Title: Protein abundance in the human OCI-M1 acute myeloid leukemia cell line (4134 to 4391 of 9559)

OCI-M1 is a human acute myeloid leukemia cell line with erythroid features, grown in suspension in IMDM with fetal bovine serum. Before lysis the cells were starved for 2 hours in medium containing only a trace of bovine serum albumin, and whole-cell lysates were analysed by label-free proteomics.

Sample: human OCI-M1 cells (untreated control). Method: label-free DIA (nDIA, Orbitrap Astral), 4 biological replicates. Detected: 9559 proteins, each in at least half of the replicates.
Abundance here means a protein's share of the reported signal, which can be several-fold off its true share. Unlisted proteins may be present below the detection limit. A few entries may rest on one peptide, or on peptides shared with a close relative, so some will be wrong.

Gene name	Protein name	Share (ppm)
ERC1	ELKS/Rab6-interacting/CAST family member 1	27
CENPH	Centromere protein H	27
ELL	RNA polymerase II elongation factor ELL	27
CIT	Citron Rho-interacting kinase	27
CRYM	Ketimine reductase mu-crystallin	26
GATAD1	GATA zinc finger domain-containing protein 1	26
YIPF6	Protein YIPF6	26
MAPKAPK2	MAP kinase-activated protein kinase 2	26
MRC2	C-type mannose receptor 2	26
PPP1R18	Phostensin	26
MANBA	Beta-mannosidase	26
FIBP	Acidic fibroblast growth factor intracellular-binding protein	26
DCP1A	mRNA-decapping enzyme 1A	26
SZRD1	SUZ RNA-binding domain-containing	26
MEST	Mesoderm-specific transcript homolog protein	26
KGD4	Alpha-ketoglutarate dehydrogenase component 4	26
EZH2	Histone-lysine N-methyltransferase EZH2	26
AAR2	Protein AAR2 homolog	26
AP1G2	AP-1 complex subunit gamma-like 2	26
PARP4	Protein mono-ADP-ribosyltransferase PARP4	26
UBAC1	Ubiquitin-associated domain-containing protein 1	26
BUD13	BUD13 homolog	26
CC2D1B	Coiled-coil and C2 domain-containing protein 1B	26
CSF1R	Macrophage colony-stimulating factor 1 receptor	26
CEMIP2	Cell surface hyaluronidase CEMIP2	26
TSC22D4	TSC22 domain family protein 4	26
ME1	NADP-dependent malic enzyme	26
TMEM179B	Transmembrane protein 179B	26
PLA2G4A	Cytosolic phospholipase A2	26
CCDC59	Thyroid transcription factor 1-associated protein 26	26
SIRT3	NAD-dependent protein deacetylase sirtuin-3, mitochondrial	26
SLC25A23	Mitochondrial adenyl nucleotide antiporter SLC25A23	26
CD58	Lymphocyte function-associated antigen 3	26
IFIT1	Antiviral innate immune response effector IFIT1	26
CNRIP1	CB1 cannabinoid receptor-interacting protein 1	26
SAMD9L	Sterile alpha motif domain-containing protein 9-like	26
CALB1	Calbindin	26
HS3ST3B1	Heparan sulfate glucosamine 3-O-sulfotransferase 3B1	26
SYF2	Pre-mRNA-splicing factor SYF2	26
OARD1	ADP-ribose glycohydrolase OARD1	26
ZNF622	Cytoplasmic 60S subunit biogenesis factor ZNF622	26
UBL7	Ubiquitin-like protein 7	26
LMF2	Lipase maturation factor 2	26
CDC42SE2	CDC42 small effector protein 2	26
BCKDHB	2-oxoisovalerate dehydrogenase subunit beta, mitochondrial	26
ARID1B	AT-rich interactive domain-containing protein 1B	26
KIF14	Kinesin-like protein KIF14	26
CBX4	E3 SUMO-protein ligase CBX4	26
ZC3H13	Zinc finger CCCH domain-containing protein 13	26
PCYOX1L	Prenylcysteine oxidase 1-like	26
C1orf122	Uncharacterized protein C1orf122	26
RREB1	Ras-responsive element-binding protein 1	26
CBX8	Chromobox protein homolog 8	26
TRIM26	Tripartite motif-containing protein 26	26
NT5DC3	5'-nucleotidase domain-containing protein 3	26
PCYT1A	Choline-phosphate cytidylyltransferase A	26
AKT2	RAC-beta serine/threonine-protein kinase	26
PIK3R1	Phosphatidylinositol 3-kinase regulatory subunit alpha	26
SPTY2D1	Protein SPT2 homolog	26
ELP6	Elongator complex protein 6	26
GPR107	Protein GPR107	26
NDUFAF6	NADH dehydrogenase (ubiquinone) complex I, assembly factor 6	26
PNPLA6	Patatin-like phospholipase domain-containing protein 6	26
BRAT1	Integrator complex assembly factor BRAT1	26
PRKD2	Serine/threonine-protein kinase D2	26
SREK1	Splicing regulatory glutamine/lysine-rich protein 1	26
ELMO2	Engulfment and cell motility protein 2	26
MEAK7	MTOR-associated protein MEAK7	26
ACAP2	Arf-GAP with coiled-coil, ANK repeat and PH domain-containing protein 2	26
AURKA	Aurora kinase A	26
CETN2	Centrin-2	26
MRPL54	Large ribosomal subunit protein mL54	26
NAF1	H/ACA ribonucleoprotein complex non-core subunit NAF1	26
MGME1	Mitochondrial genome maintenance exonuclease 1	26
ABI2	Abl interactor 2	26
SLC30A9	Proton-coupled zinc antiporter SLC30A9, mitochondrial	26
MCRIP1	Mapk-regulated corepressor-interacting protein 1	26
JUND	Transcription factor JunD	26
CEP85	Centrosomal protein of 85 kDa	26
BLOC1S1	Biogenesis of lysosome-related organelles complex 1 subunit 1	26
DHRS2	Dehydrogenase/reductase SDR family member 2, mitochondrial	26
CHCHD4	Mitochondrial intermembrane space import and assembly protein 40	26
COG8	Conserved oligomeric Golgi complex subunit 8	26
BICD2	Protein bicaudal D homolog 2	26
NMRAL1	NmrA-like family domain-containing protein 1	26
RBMXL1	RNA binding motif protein, X-linked-like-1	25
PACS1	Phosphofurin acidic cluster sorting protein 1	25
TIMELESS	Protein timeless homolog	25
FUCA2	Plasma alpha-L-fucosidase	25
WDR55	WD repeat-containing protein 55	25
MECR	Enoyl-[acyl-carrier-protein] reductase, mitochondrial	25
CCNH	Cyclin-H	25
DUS2	tRNA-dihydrouridine(20) synthase [NAD(P)+]-like	25
CCZ1B/CCZ1	Vacuolar fusion protein CCZ1 homolog B	25
MYO1F	Unconventional myosin-If	25
MAGOH	Protein mago nashi homolog	25
REPS1	RalBP1-associated Eps domain-containing protein 1	25
KIF20A	Kinesin-like protein KIF20A	25
SHPRH	E3 ubiquitin-protein ligase SHPRH	25
INTS2	Integrator complex subunit 2	25
ALKBH5	RNA demethylase ALKBH5	25
HOOK3	Protein Hook homolog 3	25
PIAS2	E3 SUMO-protein ligase PIAS2	25
NCBP3	Nuclear cap-binding protein subunit 3	25
ITPK1	Inositol-tetrakisphosphate 1-kinase	25
CENPC	Centromere protein C	25
INTS4	Integrator complex subunit 4	25
ZNF592	Zinc finger protein 592	25
NIBAN1	Protein Niban 1	25
METTL26	Methyltransferase-like 26	25
ELOA	Elongin-A	25
DLG1	Disks large homolog 1	25
CARNMT1	Carnosine N-methyltransferase	25
APOBR	Apolipoprotein B receptor	25
FKBP9	Peptidyl-prolyl cis-trans isomerase FKBP9	25
EHMT1	Histone-lysine N-methyltransferase EHMT1	25
TPRG1L	Tumor protein p63-regulated gene 1-like protein	25
GSE1	Genetic suppressor element 1	25
NAB2	NGFI-A-binding protein 2	25
VPS51	Vacuolar protein sorting-associated protein 51 homolog	25
SRCAP	Helicase SRCAP	25
PRKAR1B	cAMP-dependent protein kinase type I-beta regulatory subunit	25
EI24	Etoposide-induced protein 2.4 homolog	25
IL1RAP	Interleukin-1 receptor accessory protein	25
GBP4	Guanylate-binding protein 4	25
UVRAG	UV radiation resistance-associated gene protein	25
MKRN2	E3 ubiquitin-protein ligase makorin-2	25
GFI1B	Zinc finger protein Gfi-1b	25
GINS1	DNA replication complex GINS protein PSF1	25
MAPK8IP3	C-Jun-amino-terminal kinase-interacting protein 3	25
KDSR	3-ketodihydrosphingosine reductase	25
GCC1	GRIP and coiled-coil domain-containing protein 1	25
DIS3L2	DIS3-like exonuclease 2	25
AKAP1	A-kinase anchor protein 1, mitochondrial	25
ASCC1	Activating signal cointegrator 1 complex subunit 1	25
SLC2A3	Solute carrier family 2, facilitated glucose transporter member 3	25
UBR1	E3 ubiquitin-protein ligase UBR1	25
TRAPPC12	Trafficking protein particle complex subunit 12	25
YIPF5	Protein YIPF5	25
BCL7C	B-cell CLL/lymphoma 7 protein family member C	25
PRKCQ	Protein kinase C theta type	25
RNF185	E3 ubiquitin-protein ligase RNF185	25
ZMYM3	Zinc finger MYM-type protein 3	25
PRPF40B	Pre-mRNA-processing factor 40 homolog B	25
MFN1	Mitofusin-1	25
METTL17	Ribosome assembly protein METTL17, mitochondrial	25
AVL9	Late secretory pathway protein AVL9 homolog	25
SMYD3	Histone-lysine N-methyltransferase SMYD3	25
GTF2E2	Transcription initiation factor IIE subunit beta	25
TIMM10B	Mitochondrial import inner membrane translocase subunit Tim10 B	25
RANBP10	Ran-binding protein 10	25
RIGI	Antiviral innate immune response receptor RIG-I	25
TGFBRAP1	Transforming growth factor-beta receptor-associated protein 1	25
NUDT15	Nucleotide triphosphate diphosphatase NUDT15	25
NCAPG2	Condensin-2 complex subunit G2	25
POLR3B	DNA-directed RNA polymerase III subunit RPC2	25
RAB29	Ras-related protein Rab-7L1	25
LZTFL1	Leucine zipper transcription factor-like protein 1	25
C11orf98	Uncharacterized protein C11orf98	25
MIPEP	Mitochondrial intermediate peptidase	25
PHF3	PHD finger protein 3	25
LGALS3	Galectin-3	25
SEC14L4	SEC14-like protein 4	25
AURKB	Aurora kinase B	25
ERI3	ERI1 exoribonuclease 3	25
PTCD1	Pentatricopeptide repeat-containing protein 1, mitochondrial	25
SASS6	Spindle assembly abnormal protein 6 homolog	25
KDM4B	Lysine-specific demethylase 4B	25
EP400	E1A-binding protein p400	25
UQCC6	Ubiquinol-cytochrome c reductase complex assembly factor 6	25
CCDC97	Coiled-coil domain-containing protein 97	25
KDELR1	ER lumen protein-retaining receptor 1	25
PTPRK	Receptor-type tyrosine-protein phosphatase kappa	25
TRIP10	Cdc42-interacting protein 4	25
VAMP2	Vesicle-associated membrane protein 2	25
TRAPPC11	Trafficking protein particle complex subunit 11	25
RBM38	RNA-binding protein 38	25
UBE2Q1	Ubiquitin-conjugating enzyme E2 Q1	25
BRD8	Bromodomain-containing protein 8	25
GEMIN2	Gem-associated protein 2	25
PNISR	Arginine/serine-rich protein PNISR	24
RSRC1	Serine/Arginine-related protein 53	24
PHC2	Polyhomeotic-like protein 2	24
SMC5	Structural maintenance of chromosomes protein 5	24
KANK2	KN motif and ankyrin repeat domain-containing protein 2	24
RIC1	Guanine nucleotide exchange factor subunit RIC1	24
NCKIPSD	NCK-interacting protein with SH3 domain	24
PRMT7	Protein arginine N-methyltransferase 7	24
LUZP1	Leucine zipper protein 1	24
LRSAM1	E3 ubiquitin-protein ligase LRSAM1	24
SAC3D1	SAC3 domain-containing protein 1	24
MED13L	Mediator of RNA polymerase II transcription subunit 13-like	24
CFL2	Cofilin-2	24
KAT8	Histone acetyltransferase KAT8	24
MRPS12	Small ribosomal subunit protein uS12m	24
HMGN5	High mobility group nucleosome-binding domain-containing protein 5	24
HMCES	Abasic site processing protein HMCES	24
TMEM223	Transmembrane protein 223	24
RSPH10B2/RSPH10B	Radial spoke head 10 homolog B2	24
TMEM104	Transmembrane protein 104	24
CEP44	Centrosomal protein of 44 kDa	24
TRAPPC2/TRAPPC2B	Trafficking protein particle complex subunit 2	24
GSDME	Gasdermin-E	24
PPP4R3B	Serine/threonine-protein phosphatase 4 regulatory subunit 3B	24
SPCS1	Signal peptidase complex subunit 1	24
TMEM65	Transmembrane protein 65	24
DAXX	Death domain-associated protein 6	24
COG2	Conserved oligomeric Golgi complex subunit 2	24
SRP19	Signal recognition particle 19 kDa protein	24
PDPK2P	Putative 3-phosphoinositide-dependent protein kinase 2	24
ELF1	ETS-related transcription factor Elf-1	24
CENPV	Centromere protein V	24
CDC34	Ubiquitin-conjugating enzyme E2 R1	24
KIF1C	Kinesin-like protein KIF1C	24
DNAJB12	DnaJ homolog subfamily B member 12	24
PTGR3	Prostaglandin reductase 3	24
ETNK1	Ethanolamine kinase 1	24
CHML	Rab proteins geranylgeranyltransferase component A 2	24
MTERF3	Transcription termination factor 3, mitochondrial	24
MYO9B	Unconventional myosin-IXb	24
SRGAP2	SLIT-ROBO Rho GTPase-activating protein 2	24
SMC6	Structural maintenance of chromosomes protein 6	24
RALBP1	RalA-binding protein 1	24
IFT27	Intraflagellar transport protein 27 homolog	24
BRAP	BRCA1-associated protein	24
BPTF	Nucleosome-remodeling factor subunit BPTF	24
CHURC1	Protein Churchill	24
CUSTOS	Protein CUSTOS	24
AURKAIP1	Small ribosomal subunit protein mS38	24
WDFY1	WD repeat and FYVE domain-containing protein 1	24
POMK	Protein O-mannose kinase	24
ALCAM	CD166 antigen	24
UBR7	Putative E3 ubiquitin-protein ligase UBR7	24
ERBIN	Erbin	24
WDR89	WD repeat-containing protein 89	24
TNFRSF8	Tumor necrosis factor receptor superfamily member 8	24
GOLGB1	Golgin subfamily B member 1	24
RPS6KB2	Ribosomal protein S6 kinase beta-2	24
TNIP1	TNFAIP3-interacting protein 1	24
WDR37	WD repeat-containing protein 37	24
TP53BP2	Apoptosis-stimulating of p53 protein 2	24
MICAL3	[F-actin]-monooxygenase MICAL3	24
SDSL	Serine dehydratase-like	24
CKS1B	Cyclin-dependent kinases regulatory subunit 1	24
ATG101	Autophagy-related protein 101	24
SLC20A1	Sodium-dependent phosphate transporter 1	24
MTMR6	Phosphatidylinositol-3,5-bisphosphate 3-phosphatase MTMR6	24
RBM15B	Putative RNA-binding protein 15B	24
TMEM258	Dolichyl-diphosphooligosaccharide--protein glycosyltransferase subunit TMEM258	24
STX16	Syntaxin-16	24
ANAPC10	Anaphase-promoting complex subunit 10	24
KTI12	Protein KTI12 homolog	24
KIDINS220	Kinase D-interacting substrate of 220 kDa	24
KSR1	Kinase suppressor of Ras 1	24
WASHC3	WASH complex subunit 3	24
RMND5A	E3 ubiquitin-protein transferase RMND5A	24
FAM133B	Protein FAM133B	24
RBM33	RNA-binding protein 33	24